Title: Plin3 Perilipin-3 in Mus musculus [Q9DBG5] (entries 1 to 244 of 489)

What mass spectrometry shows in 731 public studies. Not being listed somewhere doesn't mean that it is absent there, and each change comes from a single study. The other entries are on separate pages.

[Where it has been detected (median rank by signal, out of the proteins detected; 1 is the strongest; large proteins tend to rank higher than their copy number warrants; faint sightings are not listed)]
- tail tendon — no. 16 of 2300 (1 study)
- intestinal villus — no. 25 of 1000 (1 study)
- intestinal crypt (Paneth cell-enriched) — no. 74 of 1000 (1 study)
- iKras PDAC cells — no. 210 of 5100 (1 study)
- cancer-associated fibroblasts — no. 280 of 5500 (1 study)
- Renca cells — no. 130 of 920 (1 study)
- intestinal smooth muscle — no. 140 of 960 (1 study)
- renal proximal tubule cells — no. 200 of 2000 (1 study)
- lacrimal gland — no. 180 of 1500 (1 study)
- nucleus pulposus — no. 300 of 4300 (1 study)
- osteoclasts — no. 290 of 3400 (1 study)
- BV-2 cells — no. 400 of 6000 (5 studies, 270 to 780)
- heart infarct border zone — no. 280 of 2900 (1 study)
- intestine — no. 460 of 7600 (3 studies, 110 to 580)
- cardiac endothelial cells — no. 250 of 2100 (1 study)
- B16 cells — no. 410 of 5600 (1 study)
- LM3 cells — no. 430 of 5800 (1 study)
- C2C12 cells — no. 440 of 6100 (2 studies, 440 to 450)
- bone marrow neutrophils — no. 360 of 3700 (4 studies, 260 to 580)
- left ventricle — no. 430 of 4700 (6 studies, 340 to 1200)
- mast cells — no. 520 of 6600 (1 study)
- right ventricle — no. 450 of 4800 (4 studies, 360 to 1200)
- Hoxb8-derived neutrophils — no. 420 of 3900 (1 study)
- full-grown oocytes — no. 380 of 3200 (2 studies, 300 to 460)
- monocytic MDSCs — no. 290 of 1900 (1 study)
- pluripotent stem cells — no. 570 of 7000 (1 study)
- CGR8 cells — no. 540 of 6000 (1 study)
- lung adenocarcinoma cells — no. 520 of 5500 (1 study)
- NIH-3T3 cells — no. 520 of 4900 (7 studies, 180 to 1500)
- heart left ventricle — no. 400 of 2900 (7 studies, 320 to 630)
- cardiomyocytes — no. 560 of 5500 (3 studies, 420 to 2000)
- reprogrammed hepatocytes — no. 480 of 3800 (1 study)
- AML cells — no. 580 of 5600 (1 study)
- peripheral nerve — no. 420 of 2900 (1 study)
- heart — no. 460 of 3400 (36 studies, middle half 390 to 690)
- TtT/GF cells — no. 350 of 2000 (1 study)
- BMA3.1A7 cells — no. 590 of 5500 (1 study)
- mini-oocytes — no. 620 of 6000 (1 study)
- sciatic nerve — no. 590 of 5500 (6 studies, 350 to 800)
- AML12 cells — no. 510 of 4100 (3 studies, 470 to 530)
- RIL-175 cells — no. 360 of 1900 (1 study)
- Hoxb8-derived macrophages — no. 590 of 5100 (2 studies, 480 to 690)
- 3T3-L1 adipocytes — no. 450 of 3000 (1 study)
- gastruloids — no. 600 of 5000 (1 study)
- bone marrow-derived dendritic cells — no. 480 of 3200 (1 study)
- E0771 cells — no. 660 of 6000 (1 study)
- γδT17 cells — no. 660 of 6100 (1 study)
- bone marrow-derived macrophages — no. 510 of 3600 (13 studies, middle half 460 to 830)
- skin fibroblasts — no. 650 of 5400 (1 study)
- oocytes and preimplantation embryos — no. 460 of 2600 (1 study)
- immortalized bone marrow-derived macrophages — no. 600 of 4400 (5 studies, 510 to 1100)
- lung neutrophils — no. 590 of 4000 (2 studies, 530 to 640)
- ML-1 cells — no. 780 of 7000 (1 study)
- retinal progenitor cells — no. 650 of 4700 (1 study)
- IMG microglial cells — no. 830 of 7700 (2 studies, 600 to 1100)
- pancreatic cancer organoids — no. 690 of 5100 (1 study)
- intestinal organoids — no. 660 of 4600 (3 studies, 340 to 710)
- jejunum — no. 660 of 4500 (4 studies, 350 to 3500)
- GT1-7 cells — no. 620 of 3700 (1 study)
- small intestine — no. 800 of 6000 (2 studies, 540 to 1000)
- left atrium — no. 750 of 5300 (2 studies, 720 to 780)
- bone marrow-derived macrophages (Mus musculus with Mycobacterium avium) — no. 480 of 2100 (1 study)
- ileum — no. 810 of 6100 (1 study)
- cochlea — no. 370 of 1300 (1 study)
- macrophages — no. 770 of 5500 (2 studies, 490 to 1000)
- MH22a cells — no. 820 of 6300 (1 study)
- pancreatic cancer cells — no. 880 of 7100 (1 study)
- small intestine epithelium — no. 680 of 4200 (2 studies, 610 to 750)
- Hoxb8 progenitor cells — no. 720 of 4800 (1 study)
- back skin — no. 630 of 3600 (1 study)
- calvarial osteoblasts — no. 740 of 4800 (1 study)
- cortical thymic epithelial cells — no. 580 of 2900 (1 study)
- femur — no. 840 of 6200 (1 study)
- granulosa cells — no. 600 of 3200 (1 study)
- trachea — no. 380 of 1300 (1 study)
- primary hepatocytes — no. 750 of 4900 (2 studies, 450 to 1100)
- lineage-negative bone marrow cells — no. 680 of 4000 (1 study)
- alveolar type 2 cells — no. 670 of 3700 (1 study)
- MII oocytes — no. 790 of 5200 (3 studies, 350 to 890)
- bone marrow monocytes — no. 700 of 4100 (1 study)
- kidney medullary cells — no. 720 of 4200 (1 study)
- MEF cells — no. 790 of 5100 (1 study)
- Neuro-2a cells — no. 930 of 6900 (3 studies, 900 to 1500)
- blood basophils — no. 680 of 3700 (1 study)
- diaphragm — no. 880 of 6100 (1 study)
- head — no. 860 of 5800 (1 study)
- right atrium — no. 840 of 5500 (2 studies, 740 to 940)
- ovary — no. 950 of 6900 (2 studies, 770 to 1100)
- paw skin — no. 960 of 6900 (2 studies, 820 to 1100)
- soleus muscle — no. 780 of 4500 (6 studies, 380 to 1300)
- MutuDC cells — no. 940 of 6400 (1 study)
- Hepa 1-6 cells — no. 920 of 6100 (2 studies, 910 to 920)
- embryonic stem cells — no. 830 of 4900 (26 studies, middle half 580 to 1100)
- spinal cord macrophages — no. 1100 of 8400 (1 study)
- late 2-cell embryo — no. 860 of 5200 (2 studies, 830 to 890)
- thymus — no. 1100 of 7800 (3 studies, 970 to 1300)
- blood myeloid cells — no. 930 of 6000 (1 study)
- B16-F10 cells — no. 1000 of 7400 (1 study)
- lung — no. 900 of 5400 (20 studies, middle half 650 to 1400)
- pelvis — no. 960 of 6100 (1 study)
- mammary tumor cells — no. 650 of 2800 (2 studies, 640 to 660)
- embryo — no. 910 of 5400 (2 studies, 540 to 1300)
- LLC cells — no. 920 of 5500 (1 study)
- forearm bone — no. 1000 of 6400 (1 study)
- stomach — no. 1100 of 7700 (3 studies, 1100 to 1500)
- gonadal white adipocytes — no. 1100 of 7600 (1 study)
- fibroblasts — no. 1000 of 6400 (2 studies, 850 to 1200)
- blastocyst — no. 820 of 4200 (5 studies, 520 to 2000)
- blood progenitor cells — no. 1200 of 8300 (1 study)
- glomerulus — no. 930 of 5100 (4 studies, 290 to 2000)
- 1-cell embryo — no. 580 of 2000 (2 studies, 370 to 790)
- small cell lung cancer cells — no. 990 of 5700 (1 study)
- late 1-cell embryo — no. 940 of 5200 (2 studies, 890 to 1000)
- embryo head — no. 1100 of 7400 (1 study)
- sublingual gland — no. 820 of 3900 (1 study)
- cecum — no. 860 of 4200 (1 study)
- posterior presomitic mesoderm — no. 1200 of 7400 (1 study)
- sperm — no. 880 of 4200 (3 studies, 700 to 980)
- intestinal epithelial cells — no. 1200 of 7300 (1 study)
- J774A.1 cells — no. 1100 of 5900 (1 study)
- muscle — no. 810 of 3500 (2 studies, 590 to 1000)
- embryonic fibroblasts — no. 970 of 5000 (25 studies, middle half 710 to 1400)
- cardiac outflow tract — no. 1100 of 6200 (1 study)
- N9 microglia — no. 1100 of 6300 (1 study)
- gastric epithelial cells — no. 930 of 4400 (1 study)
- pancreatic epithelial cells — no. 1000 of 5400 (1 study)
- quadriceps muscle — no. 900 of 4000 (3 studies, 720 to 2000)
- somites — no. 1200 of 7500 (1 study)
- Pfa1 cells — no. 910 of 4100 (1 study)
- submandibular gland — no. 890 of 3900 (1 study)
- midbrain — no. 1000 of 5100 (1 study)
- C2C12 myotubes — no. 890 of 3700 (4 studies, 430 to 2100)
- skin — no. 750 of 2600 (4 studies, 500 to 1200)
- prostate — no. 810 of 3100 (2 studies, 810 to 820)
- cultured microglia — no. 1200 of 7000 (1 study)
- epididymal white adipose tissue — no. 1000 of 4800 (5 studies, 720 to 2600)
- EpH4 cells — no. 630 of 1800 (1 study)
- pericytes — no. 1100 of 5000 (1 study)
- cortical astrocytes — no. 1200 of 6500 (1 study)
- colon (Mus musculus with Citrobacter rodentium) — no. 1000 of 4700 (1 study)
- hepatoma cells — no. 1400 of 8600 (1 study)
- spinal cord — no. 900 of 3400 (4 studies, 690 to 1200)
- 2-cell embryo — no. 670 of 1800 (2 studies, 460 to 880)
- spermatogonia — no. 1200 of 5900 (2 studies, 600 to 1800)
- synovial fluid — no. 700 of 2000 (1 study)
- aortic arch — no. 690 of 1900 (2 studies, 320 to 1100)
- germinal vesicle oocytes — no. 970 of 3800 (2 studies, 790 to 1100)
- colon epithelial cells — no. 1100 of 4700 (5 studies, 570 to 2000)
- colon epithelium (Mus musculus with Citrobacter rodentium) — no. 1300 of 6300 (1 study)
- tenocytes — no. 1300 of 6200 (1 study)
- aorta — no. 1000 of 4000 (4 studies, 870 to 1800)
- liver endothelial cells — no. 1000 of 4100 (1 study)
- bone marrow inflammatory monocytes — no. 1300 of 6700 (1 study)
- pancreas — no. 1400 of 7400 (2 studies, 1300 to 1400)
- alveolar macrophages — no. 1000 of 4000 (1 study)
- testis — no. 1200 of 5500 (8 studies, middle half 1200 to 1400)
- glomeruli — no. 1600 of 9700 (1 study)
- cytotoxic T cells — no. 1300 of 6600 (5 studies, 1000 to 2100)
- anterior presomitic mesoderm — no. 1400 of 7500 (1 study)
- CT26 cells — no. 760 of 2100 (1 study)
- oocytes — no. 750 of 2000 (7 studies, 200 to 1900)
- bone marrow pro/pre-B cells — no. 1100 of 4200 (1 study)
- distal colon — no. 1300 of 6000 (1 study)
- brain endothelial cells — no. 1200 of 4900 (4 studies, 800 to 2100)
- forebrain — no. 1500 of 7600 (1 study)
- kidney abscess (Mus musculus with Staphylococcus aureus) — no. 790 of 2100 (1 study)
- lymph node fibroblastic reticular cells — no. 910 of 2800 (1 study)
- mIMCD-3 cells — no. 1200 of 5100 (2 studies, 1200 to 1300)
- hematopoietic stem cells — no. 1200 of 5100 (2 studies, 330 to 2200)
- MPC3 cells — no. 880 of 2500 (1 study)
- bEnd.3 cells — no. 1300 of 5300 (2 studies, 860 to 1700)
- lung tumor — no. 1300 of 5000 (2 studies, 550 to 2000)
- immortalized macrophages — no. 1100 of 3400 (2 studies, 710 to 1400)
- C2C12 myoblasts — no. 760 of 1700 (1 study)
- B cells — no. 1500 of 6800 (2 studies, 1200 to 1800)
- lung fibroblasts — no. 1600 of 7100 (1 study)
- colonic mucus — no. 720 of 1500 (1 study)
- 8-cell embryo — no. 810 of 1900 (4 studies, 490 to 1100)
- forepaw — no. 1100 of 3500 (1 study)
- metaphase II oocytes — no. 760 of 1600 (1 study)
- neural stem cells — no. 1500 of 6000 (2 studies, 990 to 1900)
- Th2 cells — no. 1600 of 7200 (2 studies, 560 to 2600)
- proximal colon — no. 1500 of 5900 (1 study)
- peritoneal exudate cells — no. 1300 of 4700 (1 study)
- activated T cells — no. 900 of 2300 (1 study)
- KPK cells — no. 1200 of 3700 (1 study)
- hematopoietic progenitor cells — no. 1500 of 6600 (1 study)
- T cells — no. 1600 of 6800 (2 studies, 1500 to 1600)
- primary myoblasts — no. 1400 of 5000 (2 studies, 890 to 1800)
- dorsal root ganglion — no. 1700 of 7900 (3 studies, 1600 to 2000)
- thoracic aorta — no. 1700 of 7900 (1 study)
- visceral adipose tissue — no. 1500 of 6300 (2 studies, 1400 to 1600)
- 4-cell embryo — no. 800 of 1700 (4 studies, 430 to 920)
- muscle-tendon junction — no. 1100 of 3400 (1 study)
- liver sinusoidal endothelial cells — no. 1600 of 6500 (1 study)
- CD8+ T cells — no. 1600 of 6500 (14 studies, middle half 1300 to 1800)
- colon absorptive progenitor cells — no. 790 of 1600 (1 study)
- peritoneal macrophages — no. 1600 of 6800 (1 study)
- rectus femoris muscle — no. 1000 of 2700 (1 study)
- colon crypt stem cells — no. 790 of 1600 (1 study)
- podocytes — no. 1500 of 5500 (2 studies, 1300 to 1700)
- muscle stem cells — no. 1500 of 5900 (2 studies, 1200 to 1800)
- liver — no. 1400 of 4800 (85 studies, middle half 1100 to 1600)
- pancreatic ductal adenocarcinoma xenograft (Homo sapiens with Mus musculus) — no. 1100 of 2800 (1 study)
- CD4+ T cells — no. 1700 of 7100 (7 studies, 1300 to 3500)
- CLU177 cells — no. 1300 of 4100 (1 study)
- colon enterocytes — no. 780 of 1500 (1 study)
- NCU10K cells — no. 1200 of 3600 (1 study)
- spleen — no. 1700 of 6600 (11 studies, middle half 1300 to 2100)
- dentate gyrus — no. 1400 of 4700 (1 study)
- astrocytes — no. 1700 of 6800 (2 studies, 1300 to 2100)
- cecal submucosal edema — no. 940 of 2100 (1 study)
- RAW264.7 cells — no. 1500 of 5100 (4 studies, 680 to 2000)
- spleen T cells — no. 1200 of 3300 (1 study)
- skeletal muscle — no. 1300 of 3500 (14 studies, middle half 1000 to 1800)
- gonadal adipose tissue — no. 1800 of 6400 (1 study)
- colon — no. 1300 of 3300 (12 studies, middle half 1000 to 1900)
- neural progenitor cells — no. 1500 of 4600 (2 studies, 1200 to 1800)
- Th17 cells — no. 1500 of 4600 (2 studies, 900 to 2100)
- blood plasma — no. 1100 of 2400 (1 study)
- hepatocytes — no. 1600 of 5300 (4 studies, 230 to 2100)
- subcutaneous adipose tissue — no. 1800 of 6200 (2 studies, 1500 to 2000)
- thalamus — no. 2100 of 8800 (1 study)
- brown adipose tissue — no. 1500 of 4600 (9 studies, middle half 1400 to 1700)
- subcutaneous white adipose tissue — no. 1800 of 6100 (3 studies, 1100 to 1800)
- peritoneal mast cells — no. 1600 of 4700 (1 study)
- neocortex — no. 1600 of 5100 (1 study)
- intestinal crypts — no. 1400 of 3800 (2 studies, 1200 to 1600)
- calvaria — no. 1600 of 4600 (1 study)
- spleen B cells — no. 1800 of 5900 (2 studies, 1700 to 1900)
- cerebellum — no. 1800 of 6000 (7 studies, 1300 to 4400)
- aortic root — no. 1200 of 2400 (1 study)
- cerebrospinal fluid — no. 1200 of 2400 (2 studies, 520 to 1800)
- large intestine — no. 2100 of 7300 (1 study)
- liver-recruited macrophages — no. 1600 of 4600 (1 study)
- mammary xenograft tumor (Homo sapiens with Mus musculus) — no. 2200 of 8100 (1 study)
- preosteoclasts — no. 1800 of 5600 (1 study)
- morula — no. 980 of 1600 (3 studies, 760 to 1000)
- Ba/F3 cells — no. 1800 of 5300 (2 studies, 1400 to 2200)
- pulmonary artery smooth muscle cells — no. 1200 of 2200 (1 study)
- gastrocnemius muscle — no. 1500 of 3800 (4 studies, 720 to 2100)
- frontal cortex — no. 1600 of 4200 (1 study)
- bone marrow — no. 1700 of 4400 (4 studies, 1100 to 2200)
- muscle satellite cells — no. 1300 of 2700 (1 study)